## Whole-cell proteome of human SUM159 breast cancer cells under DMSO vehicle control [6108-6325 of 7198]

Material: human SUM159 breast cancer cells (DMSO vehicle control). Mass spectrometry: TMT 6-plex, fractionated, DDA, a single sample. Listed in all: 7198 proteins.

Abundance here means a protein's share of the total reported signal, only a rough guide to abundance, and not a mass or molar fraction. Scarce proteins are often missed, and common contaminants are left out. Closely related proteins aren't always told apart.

SAV1 (Protein salvador homolog 1): 9.9 ppm; ARHGEF40 (Rho guanine nucleotide exchange factor 40): 9.9 ppm; E2F6 (Transcription factor E2F6): 9.9 ppm; CCDC14 (Coiled-coil domain-containing protein 14): 9.8 ppm; GGPS1 (Geranylgeranyl pyrophosphate synthase): 9.8 ppm; TMEM62 (Transmembrane protein 62): 9.8 ppm; SMAD9 (Mothers against decapentaplegic homolog 9): 9.8 ppm; TMEM127 (Transmembrane protein 127): 9.8 ppm; KIRREL (Kin of IRRE-like protein 1): 9.8 ppm; NADSYN1 (Glutamine-dependent NAD(+) synthetase): 9.8 ppm; SLC41A3 (Solute carrier family 41 member 3): 9.8 ppm; POC5 (Centrosomal protein POC5): 9.8 ppm; DENND6A (Protein DENND6A): 9.8 ppm; EFR3A (Protein EFR3 homolog A): 9.7 ppm.
ARHGAP45 (Rho GTPase-activating protein 45): 9.7 ppm; MTMR10 (Myotubularin-related protein 10): 9.7 ppm; TUBGCP6 (Gamma-tubulin complex component 6): 9.7 ppm; DOCK4 (Dedicator of cytokinesis protein 4): 9.7 ppm; WWC1 (Protein KIBRA): 9.7 ppm; C4orf46 (Renal cancer differentiation gene 1 protein): 9.7 ppm; C1orf43 (Protein C1orf43): 9.7 ppm; KLHL12 (Kelch-like protein 12): 9.7 ppm; TP53BP2 (Apoptosis-stimulating of p53 protein 2): 9.6 ppm; CEP72 (Centrosomal protein of 72 kDa): 9.6 ppm; NPRL3 (GATOR1 complex protein NPRL3): 9.6 ppm; ATRN (Attractin): 9.6 ppm; MAPKAP1 (Target of rapamycin complex 2 subunit MAPKAP1): 9.6 ppm; DOCK6 (Dedicator of cytokinesis protein 6): 9.6 ppm.
ATF2 (Cyclic AMP-dependent transcription factor ATF-2): 9.6 ppm; ZRANB3 (DNA annealing helicase and endonuclease ZRANB3): 9.6 ppm; P4HTM (Transmembrane prolyl 4-hydroxylase): 9.6 ppm; NDOR1 (NADPH-dependent diflavin oxidoreductase 1): 9.6 ppm; DUSP7 (Dual specificity protein phosphatase 7): 9.6 ppm; PSEN1 (Presenilin-1): 9.5 ppm; SFT2D3 (Vesicle transport protein SFT2C): 9.5 ppm; PKIG (cAMP-dependent protein kinase inhibitor gamma): 9.5 ppm; TYK2 (Non-receptor tyrosine-protein kinase TYK2): 9.5 ppm; ZBTB2 (Zinc finger and BTB domain-containing protein 2): 9.5 ppm; VANGL1 (Vang-like protein 1): 9.5 ppm; MED11 (Mediator of RNA polymerase II transcription subunit 11): 9.5 ppm; CEP44 (Centrosomal protein of 44 kDa): 9.5 ppm; NCK2 (Cytoplasmic protein NCK2): 9.5 ppm.
RNF6 (E3 ubiquitin-protein ligase RNF6): 9.5 ppm; NUBPL (Iron-sulfur cluster transfer protein NUBPL): 9.5 ppm; SMPD2 (Sphingomyelin phosphodiesterase 2): 9.5 ppm; USP31 (Ubiquitin carboxyl-terminal hydrolase 31): 9.5 ppm; TMTC1 (Transmembrane and TPR repeat-containing protein 1): 9.5 ppm; FAM20B (Glycosaminoglycan xylosylkinase): 9.5 ppm; TBC1D20 (TBC1 domain family member 20): 9.5 ppm; IPPK (Inositol-pentakisphosphate 2-kinase): 9.5 ppm; MAFF (Transcription factor MafF): 9.4 ppm; YAE1 (Protein YAE1 homolog): 9.4 ppm; ZNF574 (HCG1643764, isoform CRA_b): 9.4 ppm; ACOT8 (Acyl-coenzyme A thioesterase 8): 9.4 ppm; WDR81 (WD repeat-containing protein 81): 9.4 ppm; SSH1 (Protein phosphatase Slingshot homolog 1): 9.4 ppm.
EIF5A2 (Eukaryotic translation initiation factor 5A-2): 9.4 ppm; NEU1 (Sialidase-1): 9.4 ppm; INPP5K (Inositol polyphosphate 5-phosphatase K): 9.4 ppm; IPO13 (Importin-13): 9.4 ppm; NMRAL1 (NmrA-like family domain-containing protein 1): 9.3 ppm; SDSL (Serine dehydratase-like): 9.3 ppm; ATXN7L3 (Ataxin-7-like protein 3): 9.3 ppm; JARID2 (Protein Jumonji): 9.3 ppm; ACSM3 (Acyl-coenzyme A synthetase ACSM3, mitochondrial): 9.3 ppm; CCDC41 (Centrosomal protein of 83 kDa): 9.3 ppm; TBC1D9 (TBC1 domain family member 9): 9.3 ppm; PRELID3B (PRELI domain containing protein 3B): 9.3 ppm; TMEM259 (Membralin): 9.2 ppm; DPH7 (Diphthine methyltransferase): 9.2 ppm.
PHF20 (PHD finger protein 20): 9.2 ppm; SLC30A6 (Zinc transporter 6): 9.2 ppm; WWP2 (NEDD4-like E3 ubiquitin-protein ligase WWP2): 9.2 ppm; MSRB3 (Methionine-R-sulfoxide reductase B3): 9.2 ppm; PAN2 (PAN2-PAN3 deadenylation complex catalytic subunit PAN2): 9.2 ppm; MTFR2 (Mitochondrial fission regulator 2): 9.2 ppm; ANKRD13A (Ankyrin repeat domain-containing protein 13A): 9.2 ppm; HIRA (Protein HIRA): 9.2 ppm; TMEM161A (Transmembrane protein 161A): 9.2 ppm; CCM2 (Cerebral cavernous malformations 2 protein): 9.2 ppm; MT-ND1 (NADH-ubiquinone oxidoreductase chain 1): 9.1 ppm; ABCC8 (ATP-binding cassette sub-family C member 8): 9.1 ppm; NAXD (ATP-dependent (S)-NAD(P)H-hydrate dehydratase): 9.1 ppm; KMT2E (Inactive histone-lysine N-methyltransferase 2E): 9.1 ppm.
UMAD1 (UBAP1-MVB12-associated (UMA)-domain containing protein 1): 9.1 ppm; PDP2 ([Pyruvate dehydrogenase [acetyl-transferring]]-phosphatase 2, mitochondrial): 9.1 ppm; BLZF1 (Golgin-45): 9.1 ppm; CLDND1 (Claudin domain-containing protein 1): 9.1 ppm; CCDC61 (Centrosomal protein CCDC61): 9.1 ppm; ZNF511 (Zinc finger protein 511): 9.1 ppm; BIRC2 (Baculoviral IAP repeat-containing protein 2): 9.1 ppm; ULBP2 (UL16-binding protein 2): 9.1 ppm; BRMS1L (Breast cancer metastasis-suppressor 1-like protein): 9.1 ppm; TTC7B (Tetratricopeptide repeat protein 7B): 9.1 ppm; MAPK9 (Mitogen-activated protein kinase 9): 9.1 ppm; MTMR4 (Phosphatidylinositol-3,5-bisphosphate 3-phosphatase MTMR4): 9 ppm; SPIN2A (Spindlin-2A): 9 ppm; METAP1D (Methionine aminopeptidase 1D, mitochondrial): 9 ppm.
APOBEC3C (DNA dC->dU-editing enzyme APOBEC-3C): 9 ppm; WIPI1 (WD repeat domain phosphoinositide-interacting protein 1): 8.9 ppm; FBXL4 (F-box/LRR-repeat protein 4): 8.9 ppm; SBF2 (Myotubularin-related protein 13): 8.9 ppm; ZMYM1 (Zinc finger MYM-type protein 1): 8.9 ppm; XAGE1A (X antigen family member 1): 8.9 ppm; PAGR1 (PAXIP1-associated glutamate-rich protein 1): 8.9 ppm; AP4E1 (AP-4 complex subunit epsilon-1): 8.9 ppm; FAM210B (Protein FAM210B, mitochondrial): 8.9 ppm; CRAT (Carnitine O-acetyltransferase): 8.9 ppm; PAXIP1 (PAX-interacting protein 1): 8.9 ppm; MPV17 (Mitochondrial inner membrane protein Mpv17): 8.8 ppm; SUMF1 (Formylglycine-generating enzyme): 8.8 ppm; DEPDC7 (DEP domain-containing protein 7): 8.8 ppm.
USP40 (Ubiquitin carboxyl-terminal hydrolase 40): 8.8 ppm; TTI2 (TELO2-interacting protein 2): 8.8 ppm; CLOCK (Circadian locomoter output cycles protein kaput): 8.8 ppm; SCRN2 (Secernin-2): 8.8 ppm; DNTTIP1 (Deoxynucleotidyltransferase terminal-interacting protein 1): 8.8 ppm; KIAA0586 (Protein TALPID3): 8.8 ppm; ZNF24 (Zinc finger protein 24): 8.8 ppm; KCNAB1 (Voltage-gated potassium channel subunit beta-1): 8.8 ppm; BEND3 (BEN domain-containing protein 3): 8.8 ppm; ZNHIT1 (Zinc finger HIT domain-containing protein 1): 8.8 ppm; NDUFA11 (NADH dehydrogenase [ubiquinone] 1 alpha subcomplex subunit 11): 8.8 ppm; DCP1B (mRNA-decapping enzyme 1B): 8.7 ppm; PYGO2 (Pygopus homolog 2): 8.7 ppm; LIN9 (Protein lin-9 homolog): 8.7 ppm.
UBE3D (E3 ubiquitin-protein ligase E3D): 8.7 ppm; PROSER1 (Proline and serine-rich protein 1): 8.7 ppm; WDR91 (WD repeat-containing protein 91): 8.7 ppm; USPL1 (SUMO-specific isopeptidase USPL1): 8.7 ppm; RABAC1 (Prenylated Rab acceptor protein 1): 8.7 ppm; CPA4 (Carboxypeptidase A4): 8.7 ppm; ASH1L (Histone-lysine N-methyltransferase ASH1L): 8.7 ppm; NECTIN3 (Nectin-3): 8.7 ppm; TBRG1 (Transforming growth factor beta regulator 1): 8.7 ppm; ABCB6 (ATP-binding cassette sub-family B member 6): 8.6 ppm; KLHL26 (Kelch-like protein 26): 8.6 ppm; RNF41 (E3 ubiquitin-protein ligase NRDP1): 8.6 ppm; MOCS1 (Molybdenum cofactor biosynthesis protein 1): 8.6 ppm; SHKBP1 (SH3KBP1-binding protein 1): 8.6 ppm.
ZHX2 (Zinc fingers and homeoboxes protein 2): 8.6 ppm; STRADA (STE20-related kinase adapter protein alpha): 8.6 ppm; STX17 (Syntaxin-17): 8.6 ppm; OVCA2 (Esterase OVCA2): 8.6 ppm; VMA12 (Vacuolar ATPase assembly protein VMA12): 8.6 ppm; MANEA (Glycoprotein endo-alpha-1,2-mannosidase): 8.5 ppm; GTF3A (Transcription factor IIIA): 8.5 ppm; PRUNE1 (Exopolyphosphatase PRUNE1): 8.5 ppm; SEC22A (Vesicle-trafficking protein SEC22a): 8.5 ppm; UBE2E3 (Ubiquitin-conjugating enzyme E2 E3): 8.5 ppm; TRIM11 (E3 ubiquitin-protein ligase TRIM11): 8.4 ppm; ACYP1 (Acylphosphatase): 8.4 ppm; BOLA1 (BolA-like protein 1): 8.4 ppm; SAPCD2 (Suppressor APC domain-containing protein 2): 8.4 ppm.
CPTP (Ceramide-1-phosphate transfer protein): 8.4 ppm; TEP1 (Telomerase protein component 1): 8.4 ppm; PPCDC (Phosphopantothenoylcysteine decarboxylase): 8.4 ppm; TSEN15 (tRNA-splicing endonuclease subunit Sen15): 8.4 ppm; KAT5 (Histone acetyltransferase KAT5): 8.4 ppm; IL1R2 (Interleukin-1 receptor type 2): 8.4 ppm; NAT14 (Probable N-acetyltransferase 14): 8.4 ppm; ELOVL7 (Very long chain fatty acid elongase 7): 8.4 ppm; KCTD12 (BTB/POZ domain-containing protein KCTD12): 8.4 ppm; MAST2 (Microtubule-associated serine/threonine-protein kinase 2): 8.4 ppm; C8orf88 (Uncharacterized protein C8orf88): 8.4 ppm; CAPN15 (Calpain-15): 8.3 ppm; TMEM120B (Transmembrane protein 120B): 8.3 ppm; TICRR (Treslin): 8.3 ppm.
VPS37C (Vacuolar protein sorting-associated protein 37C): 8.3 ppm; NEK6 (Serine/threonine-protein kinase Nek6): 8.3 ppm; KCTD10 (BTB/POZ domain-containing adapter for CUL3-mediated RhoA degradation protein 3): 8.3 ppm; ZUP1 (Zinc finger-containing ubiquitin peptidase 1): 8.3 ppm; ABCA2 (ATP-binding cassette sub-family A member 2): 8.3 ppm; POLR2I (DNA-directed RNA polymerase II subunit RPB9): 8.3 ppm; COL7A1 (Collagen alpha-1(VII) chain): 8.3 ppm; CCDC28A (Coiled-coil domain-containing protein 28A): 8.3 ppm; CEBPZOS (Protein CEBPZOS): 8.3 ppm; ITPK1 (Inositol-tetrakisphosphate 1-kinase): 8.3 ppm; SOCS6 (Suppressor of cytokine signaling 6): 8.2 ppm; FSD1 (Fibronectin type III and SPRY domain-containing protein 1): 8.2 ppm; ANKRD16 (Ankyrin repeat domain-containing protein 16): 8.2 ppm; XPA (DNA repair protein complementing XP-A cells): 8.2 ppm.
ANKRD40 (Ankyrin repeat domain-containing protein 40): 8.2 ppm; KDM2B (Lysine-specific demethylase 2B): 8.2 ppm; SUFU (Suppressor of fused homolog): 8.2 ppm; SCNM1 (Sodium channel modifier 1): 8.2 ppm; NAP1L5 (Nucleosome assembly protein 1-like 5): 8.2 ppm; CDK2AP1 (Cyclin-dependent kinase 2-associated protein 1): 8.2 ppm; RPGRIP1L (Protein fantom): 8.1 ppm; TTC17 (Tetratricopeptide repeat protein 17): 8.1 ppm; NPEPL1 (Probable aminopeptidase NPEPL1): 8.1 ppm; KCTD20 (BTB/POZ domain-containing protein KCTD20): 8.1 ppm; TMEM11 (Transmembrane protein 11, mitochondrial): 8.1 ppm; MRFAP1 (MORF4 family-associated protein 1): 8.1 ppm; OIP5 (Protein Mis18-beta): 8.1 ppm; PIAS4 (E3 SUMO-protein ligase PIAS4): 8.1 ppm.
EBAG9 (Receptor-binding cancer antigen expressed on SiSo cells): 8.1 ppm; ANAPC16 (Anaphase-promoting complex subunit 16): 8.1 ppm; ZDHHC6 (Palmitoyltransferase ZDHHC6): 8.1 ppm; ANTKMT (Adenine nucleotide translocase lysine N-methyltransferase): 8.1 ppm; TMEM179B (Transmembrane protein 179B): 8.1 ppm; GINS2 (DNA replication complex GINS protein PSF2): 8.1 ppm; ATP13A2 (Polyamine-transporting ATPase 13A2): 8 ppm; GATA2 (Endothelial transcription factor GATA-2): 8 ppm; AEN (Apoptosis-enhancing nuclease): 8 ppm; KIF16B (Kinesin-like protein KIF16B): 8 ppm; NBEA (Neurobeachin): 8 ppm; GAS2L1 (GAS2-like protein 1): 8 ppm; SLC9A6 (Sodium/hydrogen exchanger 6): 8 ppm; TNFAIP1 (BTB/POZ domain-containing adapter for CUL3-mediated RhoA degradation protein 2): 8 ppm.
YY1AP1 (YY1-associated protein 1): 8 ppm; IFIT3 (Interferon-induced protein with tetratricopeptide repeats 3): 7.9 ppm; UFD1L (Ubiquitin fusion degradation protein 1 homolog): 7.9 ppm; STK11 (Serine/threonine-protein kinase STK11): 7.9 ppm; WDR41 (WD repeat-containing protein 41): 7.9 ppm; CEP89 (Centrosomal protein of 89 kDa): 7.9 ppm; PITPNM1 (Membrane-associated phosphatidylinositol transfer protein 1): 7.9 ppm; HIKESHI (Protein Hikeshi): 7.9 ppm.